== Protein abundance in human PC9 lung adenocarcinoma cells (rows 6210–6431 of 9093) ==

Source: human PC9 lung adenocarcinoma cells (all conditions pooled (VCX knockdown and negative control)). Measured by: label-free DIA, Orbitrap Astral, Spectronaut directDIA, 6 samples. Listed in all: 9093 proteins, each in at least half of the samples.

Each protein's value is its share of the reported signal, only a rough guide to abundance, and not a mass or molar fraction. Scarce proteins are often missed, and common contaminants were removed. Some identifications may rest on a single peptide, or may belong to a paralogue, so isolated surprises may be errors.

6210. 54792138 probable helicase with zinc finger domain — 13 ppm
6211. 94536798 INO80 complex subunit B — 13 ppm
6212. 24430137 L antigen family member 3 — 13 ppm
6213. 71774083 myc proto-oncogene protein — 13 ppm
6214. 132626790 low density lipoprotein receptor adapter protein 1 — 13 ppm
6215. 150418009 transforming acidic coiled-coil-containing protein 2 isoform a — 13 ppm
6216. 7706451 G-protein coupled receptor family C group 5 member B precursor — 13 ppm
6217. 39812115 actin-related protein 8 — 13 ppm
6218. 4503909 guanidinoacetate N-methyltransferase isoform a — 13 ppm
6219. 194306543 oxidation resistance protein 1 isoform 2 — 13 ppm
6220. 71773329 annexin A6 isoform 1 — 13 ppm
6221. 32813443 carboxy-terminal domain RNA polymerase II polypeptide A small phosphatase 1 isoform 2 — 13 ppm
6222. 223468620 E3 ubiquitin-protein ligase makorin-1 isoform 1 — 13 ppm
6223. 57164948 zinc transporter 9 — 13 ppm
6224. 511093993 transcription factor SPT20 homolog isoform c — 13 ppm
6225. 46397375 E3 ubiquitin-protein ligase RNF220 — 13 ppm
6226. 13375872 queuine tRNA-ribosyltransferase subunit QTRTD1 isoform 1 — 13 ppm
6227. 22027514 cell division cycle-associated protein 7 isoform 2 — 13 ppm
6228. 145309298 zinc finger protein 830 — 13 ppm
6229. 31543204 proton-coupled folate transporter isoform 1 — 13 ppm
6230. 18079254 p53 and DNA damage-regulated protein 1 — 13 ppm
6231. 38201655 inhibitor of growth protein 3 isoform 1 — 13 ppm
6232. 7669481 BCL2/adenovirus E1B 19 kDa protein-interacting protein 3 — 13 ppm
6233. 5802968 protein AF1q — 13 ppm
6234. 4885245 fos-related antigen 2 — 13 ppm
6235. 295148070 rho guanine nucleotide exchange factor 28 isoform 2 — 13 ppm
6236. 151101337 coiled-coil domain-containing protein 43 isoform 1 — 13 ppm
6237. 155030188 mediator of RNA polymerase II transcription subunit 7 — 13 ppm
6238. 85386547 V-type proton ATPase 116 kDa subunit a isoform 4 — 13 ppm, detected in 5 of 6
6239. 194018550 C-Maf-inducing protein isoform C-Mip — 13 ppm
6240. 398774359 bcl-2-like protein 13 isoform g — 13 ppm
6241. 7705421 3-keto-steroid reductase — 13 ppm
6242. 11641255 interferon alpha responsive protein isoform a — 13 ppm
6243. 4505075 transcription factor MafK — 13 ppm
6244. 315468527 small EDRK-rich factor 2 isoform c — 13 ppm
6245. 19923272 xenotropic and polytropic retrovirus receptor 1 isoform 1 — 13 ppm
6246. 125625350 M-phase inducer phosphatase 3 isoform a — 13 ppm
6247. 15723380 transmembrane protein 54 — 13 ppm
6248. 31542781 nuclear envelope phosphatase-regulatory subunit 1 — 13 ppm
6249. 19923817 peroxisomal trans-2-enoyl-CoA reductase — 13 ppm
6250. 55770832 cerebellar degeneration-related protein 2 — 13 ppm
6251. 24850115 sialate O-acetylesterase isoform 1 precursor — 13 ppm
6252. 28372539 small integral membrane protein 14 — 13 ppm
6253. 11496974 nuclear transcription factor Y subunit alpha isoform 2 — 13 ppm
6254. 40385867 methionine aminopeptidase 1D, mitochondrial precursor — 13 ppm
6255. 116812620 protein FAM98C — 13 ppm
6256. 23397479 zinc finger protein 524 — 13 ppm
6257. 54234024 vam6/Vps39-like protein — 13 ppm
6258. 14042970 protein ITFG3 — 13 ppm
6259. 17157999 loss of heterozygosity 12 chromosomal region 1 protein — 13 ppm
6260. 46852174 kinesin-like protein KIF3A — 13 ppm
6261. 195972859 cytohesin-2 isoform 2 — 13 ppm
6262. 150010577 non-receptor tyrosine-protein kinase TNK1 isoform 2 — 13 ppm
6263. 21735562 mitogen-activated protein kinase kinase kinase 7 isoform B — 13 ppm
6264. 4885261 growth/differentiation factor 9 preproprotein — 13 ppm, detected in 5 of 6
6265. 16418381 vacuolar protein sorting-associated protein 26B — 13 ppm
6266. 188497705 BRCA1-associated protein — 13 ppm
6267. 22547191 sorting nexin-15 isoform A — 13 ppm
6268. 32698777 protein DENND6A — 13 ppm
6269. 312032418 YY1-associated protein 1 isoform 1 — 13 ppm
6270. 28558977 mediator of RNA polymerase II transcription subunit 26 — 13 ppm
6271. 47086495 biogenesis of lysosome-related organelles complex 1 subunit 3 — 13 ppm
6272. 38679892 peptidyl-prolyl cis-trans isomerase NIMA-interacting 4 isoform 1 — 13 ppm
6273. 21361176 retinal dehydrogenase 1 — 13 ppm
6274. 23510333 pygopus homolog 2 — 13 ppm
6275. 9506653 ADP-ribosylation factor-like protein 15 — 13 ppm
6276. 324711009 E3 ubiquitin-protein ligase XIAP — 13 ppm
6277. 156105685 ATP-binding cassette sub-family B member 8, mitochondrial — 13 ppm
6278. 411116139 UDP-N-acetylglucosamine transporter isoform 3 — 13 ppm
6279. 102469034 tyrosine-protein kinase JAK1 — 13 ppm
6280. 223890278 nuclear receptor coactivator 4 isoform 1 — 13 ppm
6281. 93204881 rab-interacting lysosomal protein — 13 ppm
6282. 13899275 malcavernin isoform 2 — 13 ppm
6283. 49533621 cysteine-rich DPF motif domain-containing protein 1 — 13 ppm
6284. 116875826 HD domain-containing protein 2 — 13 ppm
6285. 350276257 metalloreductase STEAP2 isoform a — 13 ppm
6286. 26190608 synaptojanin-2 isoform 1 — 13 ppm
6287. 34147416 breast cancer metastasis-suppressor 1-like protein — 12 ppm
6288. 302129698 transmembrane protein 126B isoform a — 12 ppm
6289. 110835708 sodium/myo-inositol cotransporter — 12 ppm
6290. 116256333 neprilysin — 12 ppm
6291. 6912630 interferon-induced protein with tetratricopeptide repeats 5 — 12 ppm
6292. 345441758 MAP kinase-activated protein kinase 3 — 12 ppm
6293. 32698866 kinetochore protein Spc24 — 12 ppm
6294. 39812027 amino-terminal enhancer of split isoform c — 12 ppm
6295. 188497632 homocysteine-responsive endoplasmic reticulum-resident ubiquitin-like domain member 2 protein — 12 ppm
6296. 49355781 alpha/beta hydrolase domain-containing protein 13 — 12 ppm
6297. 12232469 protein RMD5 homolog A — 12 ppm
6298. 197333879 genetic suppressor element 1 isoform 2 — 12 ppm
6299. 98986450 casein kinase I isoform gamma-1 — 12 ppm
6300. 219803946 partner of Y14 and mago isoform 2 — 12 ppm
6301. 134304842 RB1-inducible coiled-coil protein 1 isoform 1 — 12 ppm
6302. 6005814 serine/threonine-protein kinase 38 — 12 ppm
6303. 56550033 protein SHQ1 homolog — 12 ppm
6304. 70980547 rabenosyn-5 — 12 ppm
6305. 206597465 protein NEDD1 isoform a — 12 ppm
6306. 187171277 DNA polymerase subunit gamma-1 — 12 ppm
6307. 209969812 KN motif and ankyrin repeat domain-containing protein 2 isoform 2 — 12 ppm
6308. 89886352 oxidoreductase-like domain-containing protein 1 — 12 ppm
6309. 149158714 autophagy-related protein 101 — 12 ppm
6310. 40217833 G-protein coupled receptor family C group 5 member C isoform b precursor — 12 ppm
6311. 22748693 ARL14 effector protein — 12 ppm
6312. 22538478 phosphatidylethanolamine N-methyltransferase isoform 1 — 12 ppm
6313. 17505234 nucleolar and spindle-associated protein 1 isoform 2 — 12 ppm
6314. 112734859 zinc finger protein 654 — 12 ppm
6315. 20149322 acylphosphatase-2 — 12 ppm
6316. 7657603 heme-binding protein 2 — 12 ppm
6317. 33457330 tetratricopeptide repeat protein 14 isoform a — 12 ppm
6318. 4758250 ephrin-B2 precursor — 12 ppm
6319. 158631177 homeobox and leucine zipper protein Homez — 12 ppm
6320. 31377634 guanylate-binding protein 4 — 12 ppm
6321. 54607108 zinc finger MIZ domain-containing protein 2 isoform 1 — 12 ppm
6322. 221554520 putative lipoyltransferase 2, mitochondrial precursor — 12 ppm
6323. 208022653 transforming growth factor beta-2 isoform 1 precursor — 12 ppm
6324. 189571687 Sjoegren syndrome nuclear autoantigen 1 — 12 ppm
6325. 188595706 TPA-induced transmembrane protein isoform 2 — 12 ppm
6326. 38093637 Nance-Horan syndrome protein isoform 1 — 12 ppm
6327. 167736389 SUZ domain-containing protein 1 isoform 1 — 12 ppm
6328. 254553334 DDB1- and CUL4-associated factor 11 isoform 1 — 12 ppm
6329. 133922600 CLK4-associating serine/arginine rich protein isoform 1 — 12 ppm
6330. 44681484 cell division cycle-associated protein 2 — 12 ppm
6331. 133925809 inter-alpha-trypsin inhibitor heavy chain H3 preproprotein — 12 ppm
6332. 147900223 uncharacterized protein C17orf89 — 12 ppm
6333. 254540196 carboxypeptidase A4 isoform 2 preproprotein — 12 ppm
6334. 222080092 WD repeat-containing protein 91 — 12 ppm
6335. 195963316 PWWP domain-containing protein 2A isoform b — 12 ppm
6336. 34013528 zinc finger protein 512B — 12 ppm
6337. 42516565 ubiquitin carboxyl-terminal hydrolase 33 isoform 2 — 12 ppm
6338. 195963425 rab-like protein 2B isoform 1 — 12 ppm
6339. 116875838 methenyltetrahydrofolate synthase domain-containing protein isoform 3 — 12 ppm
6340. 13899267 peroxisomal NADH pyrophosphatase NUDT12 — 12 ppm
6341. 192807286 zinc finger and BTB domain-containing protein 4 — 12 ppm
6342. 20270349 MIT domain-containing protein 1 — 12 ppm
6343. 35493701 vacuolar protein sorting-associated protein 13B isoform 1 — 12 ppm
6344. 29029591 putative tRNA (cytidine(32)/guanosine(34)-2'-O)-methyltransferase isoform b — 12 ppm
6345. 76563921 UPF0711 protein C18orf21 isoform a — 12 ppm
6346. 153792780 putative Polycomb group protein ASXL2 — 12 ppm
6347. 223972632 tRNA-splicing endonuclease subunit Sen2 isoform 1 — 12 ppm
6348. 239915976 ras-related protein Rab-19 — 12 ppm
6349. 34305295 E3 ubiquitin-protein ligase RNF6 — 12 ppm
6350. 124256496 heat shock 70 kDa protein 1-like — 12 ppm
6351. 222080068 pleckstrin homology domain-containing family G member 6 isoform a — 12 ppm
6352. 283046694 tripartite motif-containing protein 5 isoform alpha — 12 ppm
6353. 194394158 nicotinate phosphoribosyltransferase — 12 ppm
6354. 31377562 HAUS augmin-like complex subunit 6 isoform 1 — 12 ppm
6355. 51173755 zinc finger matrin-type protein 5 — 12 ppm
6356. 23397648 GPI ethanolamine phosphate transferase 3 isoform 1 — 12 ppm
6357. 106879210 SH2 domain-containing adapter protein B — 12 ppm
6358. 94721308 FERM domain-containing protein 5 isoform 2 — 12 ppm
6359. 115430209 phosphatase and actin regulator 4 isoform 2 — 12 ppm
6360. 218083215 chitinase domain-containing protein 1 isoform a precursor — 12 ppm
6361. 116292162 nitrogen permease regulator 3-like protein isoform 1 — 12 ppm
6362. 153792791 UPF0415 protein C7orf25 isoform a — 12 ppm
6363. 260764013 prominin-2 precursor — 12 ppm
6364. 270265827 polypeptide N-acetylgalactosaminyltransferase 16 — 12 ppm
6365. 115529475 DNA-directed RNA polymerase III subunit RPC7 — 12 ppm
6366. 78000167 sorbin and SH3 domain-containing protein 1 isoform 5 — 12 ppm
6367. 148536830 adenylate cyclase type 3 — 12 ppm
6368. 45643117 serine/threonine-protein kinase tousled-like 2 isoform A — 12 ppm
6369. 155969714 protein NPAT — 12 ppm
6370. 20162566 M-phase-specific PLK1-interacting protein — 12 ppm
6371. 38787941 tensin-like C1 domain-containing phosphatase isoform 1 — 12 ppm, detected in 4 of 6
6372. 17921982 protoheme IX farnesyltransferase, mitochondrial — 12 ppm
6373. 21735544 dual specificity mitogen-activated protein kinase kinase 7 — 12 ppm
6374. 21735417 protein bicaudal D homolog 2 isoform 2 — 12 ppm
6375. 332078559 RAC-gamma serine/threonine-protein kinase isoform 2 — 12 ppm
6376. 331284207 immunoglobulin superfamily member 8 precursor — 12 ppm
6377. 27735133 coiled-coil domain-containing protein 117 — 12 ppm
6378. 425905331 PRELI domain-containing protein 1, mitochondrial isoform 2 precursor — 12 ppm
6379. 59853099 dynamin-1 isoform 1 — 12 ppm
6380. 4503617 exostosin-like 3 — 12 ppm
6381. 386869290 calcium-binding and coiled-coil domain-containing protein 2 isoform 1 — 12 ppm
6382. 168823443 helicase ARIP4 — 12 ppm
6383. 206725547 peptidyl-prolyl cis-trans isomerase FKBP7 isoform b precursor — 12 ppm
6384. 32479521 segment polarity protein dishevelled homolog DVL-1 — 12 ppm
6385. 12545408 ras GTPase-activating protein 2 — 12 ppm
6386. 56090146 jmjC domain-containing protein 8 precursor — 12 ppm
6387. 374532823 Golgin subfamily B member 1 isoform 4 — 12 ppm
6388. 195927015 membrane-associated phosphatidylinositol transfer protein 1 isoform a — 12 ppm
6389. 13899317 SH3 domain-binding glutamic acid-rich-like protein 2 — 12 ppm
6390. 63003894 coiled-coil domain-containing protein 167 — 12 ppm
6391. 83700220 geranylgeranyl pyrophosphate synthase — 12 ppm
6392. 7657313 U6 snRNA-associated Sm-like protein LSm1 — 12 ppm
6393. 117606362 gamma-secretase subunit APH-1A isoform 1 — 12 ppm
6394. 45446745 aldo-keto reductase family 1 member C2 isoform 1 — 12 ppm
6395. 118498345 zinc finger homeobox protein 3 isoform A — 12 ppm
6396. 94721253 solute carrier family 26 member 6 isoform 1 — 12 ppm
6397. 398303812 rho GTPase-activating protein 12 isoform 4 — 12 ppm
6398. 4885217 DNA repair endonuclease XPF — 12 ppm
6399. 28178843 homeobox protein TGIF1 isoform a — 12 ppm
6400. 14916483 caspase-6 isoform alpha preproprotein — 12 ppm
6401. 71164886 inactive serine/threonine-protein kinase VRK3 isoform 1 — 12 ppm
6402. 251831113 cytochrome c oxidase subunit III — 12 ppm
6403. 70608211 cytosolic 5'-nucleotidase 3 isoform 2 — 12 ppm
6404. 56549139 transgelin-3 — 12 ppm
6405. 300934846 transmembrane protein 127 — 12 ppm
6406. 114199475 vacuolar protein sorting-associated protein 41 homolog isoform 1 — 12 ppm
6407. 68303542 argininosuccinate lyase isoform 1 — 12 ppm
6408. 301500643 KAT8 regulatory NSL complex subunit 1 isoform 2 — 12 ppm
6409. 153285461 fibroblast growth factor 2 — 12 ppm
6410. 31083035 39S ribosomal protein L52, mitochondrial isoform a — 12 ppm
6411. 166362713 cadherin-5 preproprotein — 12 ppm
6412. 19924159 unconventional prefoldin RPB5 interactor 1 isoform a — 12 ppm
6413. 27436877 tripartite motif-containing protein 59 — 12 ppm
6414. 8922692 putative sodium-coupled neutral amino acid transporter 7 — 12 ppm
6415. 151301041 actin-related protein 5 — 12 ppm
6416. 20357585 transcription initiation factor TFIID subunit 1 isoform 1 — 12 ppm
6417. 4507809 uteroglobin precursor — 12 ppm
6418. 28559069 DNA (cytosine-5)-methyltransferase 3A isoform a — 12 ppm
6419. 7706523 WW domain-containing oxidoreductase isoform 1 — 12 ppm
6420. 14670360 POZ-, AT hook-, and zinc finger-containing protein 1 long C isoform — 12 ppm
6421. 32441283 ras-specific guanine nucleotide-releasing factor RalGPS2 — 12 ppm
6422. 311771623 phosphatidylinositol 4-kinase beta isoform 2 — 12 ppm
6423. 13375891 2-oxoglutarate and iron-dependent oxygenase domain-containing protein 3 isoform 1 — 12 ppm
6424. 31542650 MANSC domain-containing protein 1 precursor — 12 ppm
6425. 8923842 forkhead box protein J2 — 12 ppm
6426. 134244281 melanotransferrin isoform 1 precursor — 12 ppm
6427. 48255898 probable global transcription activator SNF2L2 isoform b — 12 ppm
6428. 114326552 protein MON2 homolog isoform 1 — 12 ppm
6429. 288557345 MOB kinase activator 2 isoform 1 — 12 ppm
6430. 375493583 anaphase-promoting complex subunit 10 isoform 1 — 12 ppm
6431. 169808399 decaprenyl-diphosphate synthase subunit 2 — 12 ppm